**Protein content of human circulating reticulocytes from peripheral blood (rows 1–291 of 1165)**

Reticulocytes are young red blood cells that have expelled their nucleus but still hold some RNA, ribosomes and other organelle remnants. They leave the bone marrow and finish maturing into erythrocytes in the circulation over a day or two. Here reticulocytes were isolated from peripheral blood and their whole proteome was measured by label-free mass spectrometry.

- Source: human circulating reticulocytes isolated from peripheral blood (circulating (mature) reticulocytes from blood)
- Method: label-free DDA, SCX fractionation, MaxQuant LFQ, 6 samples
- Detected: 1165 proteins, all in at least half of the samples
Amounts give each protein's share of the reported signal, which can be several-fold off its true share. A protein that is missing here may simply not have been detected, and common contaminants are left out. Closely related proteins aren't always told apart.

- HBB, Hemoglobin subunit beta [P68871]	44%
- HBA1, Hemoglobin subunit alpha [P69905]	27%
- HBD, Hemoglobin subunit delta [P02042]	5.7%
- CA1, Carbonic anhydrase 1 [P00915]	3.5%
- PRDX2, Peroxiredoxin-2 [P32119]	2.4%
- SLC4A1, Band 3 anion transport protein [P02730]	1%
- SPTA1, Spectrin alpha chain, erythrocytic 1 [P02549]	0.87%
- CA2, Carbonic anhydrase 2 [P00918]	0.81%
- CAT, Catalase [P04040]	0.76%
- SPTB, Spectrin beta chain, erythrocytic [P11277]	0.65%
- BLVRB, Flavin reductase (NADPH) [P30043]	0.63%
- HBG1, Hemoglobin subunit gamma-1 [P69891]	0.36%
- ACTB, Actin, cytoplasmic 1 [P60709]	0.36%
- AHSP, Alpha-hemoglobin-stabilizing protein [Q9NZD4]	0.35%
- ANK1, Ankyrin-1 [P16157]	0.35%
- EEF1A1/EEF1A1P5/EEF1A2, Elongation factor 1-alpha 1 [P68104]	0.22%
- SELENBP1, Methanethiol oxidase [Q13228]	0.21%
- S100A6, Protein S100-A6 [P06703]	0.21%
- PRDX6, Peroxiredoxin-6 [P30041]	0.21%
- EEF2, Elongation factor 2 [P13639]	0.2%
- GAPDH, Glyceraldehyde-3-phosphate dehydrogenase [P04406]	0.18%
- PPIA, Peptidyl-prolyl cis-trans isomerase A [P62937]	0.18%
- TUBB4B, Tubulin beta-4B chain [P68371]	0.17%
- HSPA8, Heat shock cognate 71 kDa protein [P11142]	0.17%
- CALM3/CALM2/CALM1, Calmodulin-3 [P0DP25]	0.16%
- SNCA, Alpha-synuclein [P37840]	0.16%
- HBM, Hemoglobin subunit mu [Q6B0K9]	0.14%
- HMBS, Porphobilinogen deaminase [P08397]	0.14%
- YWHAE, 14-3-3 protein epsilon [P62258]	0.14%
- HSP90AA1, Heat shock protein HSP 90-alpha [P07900]	0.13%
- TUBA1B, Tubulin alpha-1B chain [P68363]	0.12%
- LDHB, L-lactate dehydrogenase B chain [P07195]	0.12%
- EPB41, Protein 4.1 [P11171]	0.11%
- S100A4, Protein S100-A4 [P26447]	0.11%
- SLC2A1, Solute carrier family 2, facilitated glucose transporter member 1 [P11166]	0.1%
- RPS27A/UBA52/UBB/…, Ubiquitin-ribosomal protein eS31 fusion protein [P62979]	0.1%
- CCT8, T-complex protein 1 subunit theta [P50990]	0.1%
- TLN1, Talin-1 [Q9Y490]	0.1%
- BPGM, Bisphosphoglycerate mutase [P07738]	0.096%
- PNP, Purine nucleoside phosphorylase [P00491]	0.095%
- EPB42, Protein 4.2 [P16452]	0.094%
- ALDOA, Fructose-bisphosphate aldolase A [P04075]	0.093%
- CCT2, T-complex protein 1 subunit beta [P78371]	0.092%
- TPI1, Triosephosphate isomerase [P60174]	0.089%
- STOM, Stomatin [P27105]	0.086%
- SOD1, Superoxide dismutase [Cu-Zn] [P00441]	0.084%
- CCT3, T-complex protein 1 subunit gamma [P49368]	0.082%
- EIF5A/EIF5AL1, Eukaryotic translation initiation factor 5A-1 [P63241]	0.08%
- ALAD, Delta-aminolevulinic acid dehydratase [P13716]	0.073%
- TXN, Thioredoxin [P10599]	0.071%
- PGK1, Phosphoglycerate kinase 1 [P00558]	0.071%
- XPO7, Exportin-7 [Q9UIA9]	0.071%
- RAN, GTP-binding nuclear protein Ran [P62826]	0.069%
- EIF4A1, Eukaryotic initiation factor 4A-I [P60842]	0.068%
- CFL1, Cofilin-1 [P23528]	0.063%
- PRDX1, Peroxiredoxin-1 [Q06830]	0.062%
- PKLR, Pyruvate kinase PKLR [P30613]	0.061%
- CCT6A, T-complex protein 1 subunit zeta [P40227]	0.061%
- GDI2, Rab GDP dissociation inhibitor beta [P50395]	0.059%
- CCT5, T-complex protein 1 subunit epsilon [P48643]	0.056%
- ALDH1A1, Aldehyde dehydrogenase 1A1 [P00352]	0.055%
- CCT4, T-complex protein 1 subunit delta [P50991]	0.055%
- VCP, Transitional endoplasmic reticulum ATPase [P55072]	0.055%
- TCP1, T-complex protein 1 subunit alpha [P17987]	0.053%
- AK1, Adenylate kinase isoenzyme 1 [P00568]	0.053%
- MTHFD1, C-1-tetrahydrofolate synthase, cytoplasmic [P11586]	0.051%
- CLTC, Clathrin heavy chain 1 [Q00610]	0.051%
- PARK7, Parkinson disease protein 7 [Q99497]	0.05%
- DDB1, DNA damage-binding protein 1 [Q16531]	0.048%
- CCT7, T-complex protein 1 subunit eta [Q99832]	0.045%
- PRPS1, Ribose-phosphate pyrophosphokinase 1 [P60891]	0.044%
- RPLP2, Large ribosomal subunit protein P2 [P05387]	0.042%
- MDH1, Malate dehydrogenase, cytoplasmic [P40925]	0.041%
- RPLP0/RPLP0P6, Large ribosomal subunit protein uL10 [P05388]	0.039%
- GCLC, Glutamate--cysteine ligase catalytic subunit [P48506]	0.038%
- NME1, Nucleoside diphosphate kinase A [P15531]	0.038%
- STIP1, Stress-induced-phosphoprotein 1 [P31948]	0.037%
- CAST, Calpastatin [P20810]	0.036%
- GSTO1, Glutathione S-transferase omega-1 [P78417]	0.036%
- PA2G4, Proliferation-associated protein 2G4 [Q9UQ80]	0.036%
- SRI, Sorcin [P30626]	0.035%
- PAICS, Bifunctional phosphoribosylaminoimidazole carboxylase/phosphoribosylaminoimidazole succinocarboxamide synthetase [P22234]	0.035%
- ADD2, Beta-adducin [P35612]	0.034%
- ST13/ST13P5, Hsc70-interacting protein [P50502]	0.034%
- DDI2, Protein DDI1 homolog 2 [Q5TDH0]	0.033%
- APEH, Acylamino-acid-releasing enzyme [P13798]	0.032%
- TPM3, Tropomyosin alpha-3 chain [P06753]	0.032%
- LGALS3, Galectin-3 [P17931]	0.032%
- STMN1, Stathmin [P16949]	0.032%
- CAND1, Cullin-associated NEDD8-dissociated protein 1 [Q86VP6]	0.032%
- SH3GLB2, Endophilin-B2 [Q9NR46]	0.031%
- UBE2O, (E3-independent) E2 ubiquitin-conjugating enzyme [Q9C0C9]	0.031%
- KPNB1, Importin subunit beta-1 [Q14974]	0.031%
- TGM2, Protein-glutamine gamma-glutamyltransferase 2 [P21980]	0.031%
- RPSA/RPSA2, Small ribosomal subunit protein uS2 [P08865]	0.03%
- TALDO1, Transaldolase [P37837]	0.03%
- UBE2V2, Ubiquitin-conjugating enzyme E2 variant 2 [Q15819]	0.03%
- USP14, Ubiquitin carboxyl-terminal hydrolase 14 [P54578]	0.03%
- BLVRA, Biliverdin reductase A [P53004]	0.029%
- SH3BGRL, Adapter SH3BGRL [O75368]	0.029%
- HAGH, Hydroxyacylglutathione hydrolase, mitochondrial [Q16775]	0.029%
- PCBP1, Poly(rC)-binding protein 1 [Q15365]	0.029%
- DMTN, Dematin [Q08495]	0.028%
- MPP1, 55 kDa erythrocyte membrane protein [Q00013]	0.028%
- HSPA1B/HSPA1A, Heat shock 70 kDa protein 1B [P0DMV9]	0.028%
- NAP1L4, Nucleosome assembly protein 1-like 4 [Q99733]	0.026%
- AP2A1, AP-2 complex subunit alpha-1 [O95782]	0.026%
- HSP90AB1, Heat shock protein HSP 90-beta [P08238]	0.026%
- ADD1, Alpha-adducin [P35611]	0.026%
- HPRT1, Hypoxanthine-guanine phosphoribosyltransferase [P00492]	0.025%
- CCS, Copper chaperone for superoxide dismutase [O14618]	0.025%
- PSME1, Proteasome activator complex subunit 1 [Q06323]	0.025%
- CAPN1, Calpain-1 catalytic subunit [P07384]	0.025%
- ENO1, Alpha-enolase [P06733]	0.025%
- GCLM, Glutamate--cysteine ligase regulatory subunit [P48507]	0.025%
- ATIC, Bifunctional purine biosynthesis protein ATIC [P31939]	0.024%
- HEBP1, Heme-binding protein 1 [Q9NRV9]	0.024%
- TXNL1, Thioredoxin-like protein 1 [O43396]	0.024%
- YWHAZ, 14-3-3 protein zeta/delta [P63104]	0.024%
- IPO5, Importin-5 [O00410]	0.023%
- RNH1, Ribonuclease inhibitor [P13489]	0.023%
- PGD, 6-phosphogluconate dehydrogenase, decarboxylating [P52209]	0.023%
- YWHAQ, 14-3-3 protein theta [P27348]	0.023%
- ACLY, ATP-citrate synthase [P53396]	0.023%
- UROD, Uroporphyrinogen decarboxylase [P06132]	0.023%
- UBA1, Ubiquitin-like modifier-activating enzyme 1 [P22314]	0.022%
- PCMT1, Protein-L-isoaspartate(D-aspartate) O-methyltransferase [P22061]	0.021%
- TPT1, Translationally-controlled tumor protein [P13693]	0.021%
- AHCY, Adenosylhomocysteinase [P23526]	0.021%
- DDT/DDTL, D-dopachrome decarboxylase [P30046]	0.02%
- PSMA5, Proteasome subunit alpha type-5 [P28066]	0.02%
- PEBP1, Phosphatidylethanolamine-binding protein 1 [P30086]	0.02%
- CA3, Carbonic anhydrase 3 [P07451]	0.02%
- MAP2K3, Dual specificity mitogen-activated protein kinase kinase 3 [P46734]	0.019%
- PSMD11, 26S proteasome non-ATPase regulatory subunit 11 [O00231]	0.019%
- AARS1, Alanine--tRNA ligase, cytoplasmic [P49588]	0.019%
- RPS12, Small ribosomal subunit protein eS12 [P25398]	0.019%
- RANBP1, Ran-specific GTPase-activating protein [P43487]	0.019%
- SNX1, Sorting nexin-1 [Q13596]	0.018%
- Mgu, Uroporphyrinogen-III synthase [P10746]	0.018%
- YWHAB, 14-3-3 protein beta/alpha [P31946]	0.018%
- PSMF1, Proteasome inhibitor PI31 subunit [Q92530]	0.018%
- HNRNPK, Heterogeneous nuclear ribonucleoprotein K [P61978]	0.017%
- RAD23A, UV excision repair protein RAD23 homolog A [P54725]	0.017%
- UBAC1, Ubiquitin-associated domain-containing protein 1 [Q9BSL1]	0.017%
- AP2B1, AP-2 complex subunit beta [P63010]	0.017%
- TRIM58, E3 ubiquitin-protein ligase TRIM58 [Q8NG06]	0.017%
- CARHSP1, Calcium-regulated heat-stable protein 1 [Q9Y2V2]	0.017%
- PPP2R1A, Serine/threonine-protein phosphatase 2A 65 kDa regulatory subunit A alpha isoform [P30153]	0.017%
- USP15, Ubiquitin carboxyl-terminal hydrolase 15 [Q9Y4E8]	0.017%
- NAPA, Alpha-soluble NSF attachment protein [P54920]	0.017%
- EEF1G, Elongation factor 1-gamma [P26641]	0.016%
- EEF1D, Elongation factor 1-delta [P29692]	0.016%
- PITHD1, PITH domain-containing protein 1 [Q9GZP4]	0.016%
- MYH14, Myosin-14 [Q7Z406]	0.016%, seen in 3 of 6
- PDCD6IP, Programmed cell death 6-interacting protein [Q8WUM4]	0.016%
- PPME1, Protein phosphatase methylesterase 1 [Q9Y570]	0.015%
- PSMA7, Proteasome subunit alpha type-7 [O14818]	0.015%
- HSPA4, Heat shock 70 kDa protein 4 [P34932]	0.015%
- MYH9, Myosin-9 [P35579]	0.015%
- FARSB, Phenylalanine--tRNA ligase beta subunit [Q9NSD9]	0.015%
- YWHAH, 14-3-3 protein eta [Q04917]	0.015%
- PSMA1, Proteasome subunit alpha type-1 [P25786]	0.015%
- TAGLN2, Transgelin-2 [P37802]	0.015%
- FLOT1, Flotillin-1 [O75955]	0.015%
- TTLL12, Tubulin--tyrosine ligase-like protein 12 [Q14166]	0.014%
- HBQ1, Hemoglobin subunit theta-1 [P09105]	0.014%
- STAM, Signal transducing adapter molecule 1 [Q92783]	0.014%
- USP5, Ubiquitin carboxyl-terminal hydrolase 5 [P45974]	0.014%
- PSMD9, 26S proteasome non-ATPase regulatory subunit 9 [O00233]	0.014%
- HSPB1, Heat shock protein beta-1 [P04792]	0.014%
- ARF1/ARF3, ADP-ribosylation factor 1 [P84077]	0.014%
- NSFL1C, NSFL1 cofactor p47 [Q9UNZ2]	0.013%
- RAB1A, Ras-related protein Rab-1A [P62820]	0.013%
- WDR1, WD repeat-containing protein 1 [O75083]	0.013%
- APRT, Adenine phosphoribosyltransferase [P07741]	0.013%
- PSMD2, 26S proteasome non-ATPase regulatory subunit 2 [Q13200]	0.013%
- UBR4, E3 ubiquitin-protein ligase UBR4 [Q5T4S7]	0.013%
- YWHAG, 14-3-3 protein gamma [P61981]	0.013%
- TKT, Transketolase [P29401]	0.013%
- USP9X, Ubiquitin carboxyl-terminal hydrolase 9X [Q93008]	0.013%
- SKP1, S-phase kinase-associated protein 1 [P63208]	0.013%
- PSMA6, Proteasome subunit alpha type-6 [P60900]	0.013%
- PSMA3, Proteasome subunit alpha type-3 [P25788]	0.012%
- PSMA4, Proteasome subunit alpha type-4 [P25789]	0.012%
- EIF2S3/EIF2S3B, Eukaryotic translation initiation factor 2 subunit 3 [P41091]	0.012%
- TBCA, Tubulin-specific chaperone A [O75347]	0.012%
- FLOT2, Flotillin-2 [Q14254]	0.012%
- PTPA, Serine/threonine-protein phosphatase 2A activator [Q15257]	0.012%
- RACK1, Small ribosomal subunit protein RACK1 [P63244]	0.012%
- EIF2S1, Eukaryotic translation initiation factor 2 subunit 1 [P05198]	0.012%
- ACP1, Low molecular weight phosphotyrosine protein phosphatase [P24666]	0.012%
- PABPC1, Polyadenylate-binding protein 1 [P11940]	0.012%
- PSMC4, 26S proteasome regulatory subunit 6B [P43686]	0.012%
- GFUS, GDP-L-fucose synthase [Q13630]	0.011%
- PSMC2, 26S proteasome regulatory subunit 7 [P35998]	0.011%
- CARM1, Histone-arginine methyltransferase CARM1 [Q86X55]	0.011%
- NACA, Nascent polypeptide-associated complex subunit alpha [Q13765]	0.011%
- PSMD6, 26S proteasome non-ATPase regulatory subunit 6 [Q15008]	0.011%
- WBP2, WW domain-binding protein 2 [Q969T9]	0.011%
- PSMB5, Proteasome subunit beta type-5 [P28074]	0.011%
- LDHA, L-lactate dehydrogenase A chain [P00338]	0.011%
- OLA1, Obg-like ATPase 1 [Q9NTK5]	0.011%
- RPS3, Small ribosomal subunit protein uS3 [P23396]	0.011%
- MPST, 3-mercaptopyruvate sulfurtransferase [P25325]	0.011%
- GOT1, Aspartate aminotransferase, cytoplasmic [P17174]	0.011%
- LXN, Latexin [Q9BS40]	0.011%
- PPP2R1B, Serine/threonine-protein phosphatase 2A 65 kDa regulatory subunit A beta isoform [P30154]	0.01%
- RANGAP1, Ran GTPase-activating protein 1 [P46060]	0.01%
- SARS1, Serine--tRNA ligase, cytoplasmic [P49591]	0.01%
- PSME2, Proteasome activator complex subunit 2 [Q9UL46]	0.01%
- PSMD1, 26S proteasome non-ATPase regulatory subunit 1 [Q99460]	0.01%
- CAPNS1, Calpain small subunit 1 [P04632]	0.01%
- FBXO7, F-box only protein 7 [Q9Y3I1]	0.01%
- PSMD13, 26S proteasome non-ATPase regulatory subunit 13 [Q9UNM6]	0.01%
- TUBB, Tubulin beta chain [P07437]	0.01%
- CMPK1, UMP-CMP kinase [P30085]	0.01%
- PSMD3, 26S proteasome non-ATPase regulatory subunit 3 [O43242]	0.01%
- DPP3, Dipeptidyl peptidase 3 [Q9NY33]	0.01%
- HSPA6/HSPA7, Heat shock 70 kDa protein 6 [P17066]	0.01%, seen in 4 of 6
- GMPR, GMP reductase 1 [P36959]	0.01%
- OXSR1, Serine/threonine-protein kinase OSR1 [O95747]	0.01%
- PTMA, Prothymosin alpha [P06454]	0.01%
- LASP1, LIM and SH3 domain protein 1 [Q14847]	0.01%
- PIP4K2A, Phosphatidylinositol 5-phosphate 4-kinase type-2 alpha [P48426]	0.01%
- ATG3, Ubiquitin-like-conjugating enzyme ATG3 [Q9NT62]	0.01%
- UBE2K, Ubiquitin-conjugating enzyme E2 K [P61086]	0.0099%
- ATP6V1A, V-type proton ATPase catalytic subunit A [P38606]	0.0099%
- RNF123, E3 ubiquitin-protein ligase RNF123 [Q5XPI4]	0.0098%
- EIF4G1, Eukaryotic translation initiation factor 4 gamma 1 [Q04637]	0.0098%
- ESD, S-formylglutathione hydrolase [P10768]	0.0096%
- FKBP3, Peptidyl-prolyl cis-trans isomerase FKBP3 [Q00688]	0.0095%
- COPS4, COP9 signalosome complex subunit 4 [Q9BT78]	0.0095%
- UBE2N, Ubiquitin-conjugating enzyme E2 N [P61088]	0.0095%
- TMOD1, Tropomodulin-1 [P28289]	0.0095%
- RUVBL1, RuvB-like 1 [Q9Y265]	0.0095%
- GLOD4, Glyoxalase domain-containing protein 4 [Q9HC38]	0.0095%
- GLRX3, Glutaredoxin-3 [O76003]	0.0094%
- ANXA7, Annexin A7 [P20073]	0.0094%
- HINT1, Adenosine 5'-monophosphoramidase HINT1 [P49773]	0.0094%
- PTGES3, Prostaglandin E synthase 3 [Q15185]	0.0093%
- PSMB7, Proteasome subunit beta type-7 [Q99436]	0.0092%
- RUVBL2, RuvB-like 2 [Q9Y230]	0.0092%
- PSMC3, 26S proteasome regulatory subunit 6A [P17980]	0.0091%
- PSMB6, Proteasome subunit beta type-6 [P28072]	0.0091%
- YOD1, Ubiquitin thioesterase OTU1 [Q5VVQ6]	0.0091%
- GSR, Glutathione reductase, mitochondrial [P00390]	0.0091%
- PSMC6, 26S proteasome regulatory subunit 10B [P62333]	0.009%
- RPLP1, Large ribosomal subunit protein P1 [P05386]	0.009%
- PRDX5, Peroxiredoxin-5, mitochondrial [P30044]	0.009%
- RAP1A, Ras-related protein Rap-1A [P62834]	0.0089%
- CAPZB, F-actin-capping protein subunit beta [P47756]	0.0089%
- RPS19, Small ribosomal subunit protein eS19 [P39019]	0.0089%
- PFKL, ATP-dependent 6-phosphofructokinase, liver type [P17858]	0.0088%
- RPL12, Large ribosomal subunit protein uL11 [P30050]	0.0088%
- MAP2K2, Dual specificity mitogen-activated protein kinase kinase 2 [P36507]	0.0088%
- XPO1, Exportin-1 [O14980]	0.0088%
- G6PD, Glucose-6-phosphate 1-dehydrogenase [P11413]	0.0087%
- DNM2, Dynamin-2 [P50570]	0.0086%
- RPIA, Ribose-5-phosphate isomerase [P49247]	0.0086%
- GSTP1, Glutathione S-transferase P [P09211]	0.0086%
- PPA1, Inorganic pyrophosphatase [Q15181]	0.0085%
- TARS1, Threonine--tRNA ligase 1, cytoplasmic [P26639]	0.0085%
- ADSL, Adenylosuccinate lyase [P30566]	0.0084%
- UBE2H, Ubiquitin-conjugating enzyme E2 H [P62256]	0.0084%, seen in 5 of 6
- GAPVD1, GTPase-activating protein and VPS9 domain-containing protein 1 [Q14C86]	0.0084%
- FN3K, Fructosamine-3-kinase [Q9H479]	0.0083%
- PSMA2, Proteasome subunit alpha type-2 [P25787]	0.0082%
- EIF3J, Eukaryotic translation initiation factor 3 subunit J [O75822]	0.0081%
- PSMD12, 26S proteasome non-ATPase regulatory subunit 12 [O00232]	0.0081%
- RPS21, Small ribosomal subunit protein eS21 [P63220]	0.008%
- TNS1, Tensin-1 [Q9HBL0]	0.0079%
- ABHD14B, Putative protein-lysine deacylase ABHD14B [Q96IU4]	0.0078%
- MSN, Moesin [P26038]	0.0077%
- RAB10, Ras-related protein Rab-10 [P61026]	0.0077%
- GET3, ATPase GET3 [O43681]	0.0076%
- DDX3X, ATP-dependent RNA helicase DDX3X [O00571]	0.0076%
- CLIC1, Chloride intracellular channel protein 1 [O00299]	0.0075%
- SERBP1, SERPINE1 mRNA-binding protein 1 [Q8NC51]	0.0075%
- GLO1, Lactoylglutathione lyase [Q04760]	0.0075%
- PSMC1, 26S proteasome regulatory subunit 4 [P62191]	0.0074%
- NPEPPS, Puromycin-sensitive aminopeptidase [P55786]	0.0074%
- DTYMK, Thymidylate kinase [P23919]	0.0073%
- AGO2, Protein argonaute-2 [Q9UKV8]	0.0073%
- BROX, BRO1 domain-containing protein BROX [Q5VW32]	0.0073%
- LAP3, Cytosol aminopeptidase [P28838]	0.0073%
- CAP1, Adenylyl cyclase-associated protein 1 [Q01518]	0.0073%
- PSMC5, 26S proteasome regulatory subunit 8 [P62195]	0.0072%
- CAD, Multifunctional protein CAD [P27708]	0.0071%
- TSN, Translin [Q15631]	0.0071%
- SUGT1, Protein SGT1 homolog [Q9Y2Z0]	0.0071%

Haemoglobin chains dominate, followed by carbonic anhydrases, peroxiredoxin-2, catalase and the membrane skeleton (band 3, erythroid spectrins, ankyrin-1, protein 4.1, protein 4.2). Translation elongation factors, chaperonin CCT subunits and heme-synthesis enzymes such as porphobilinogen deaminase and ALAD are still detectable, consistent with a cell that has not fully finished maturing.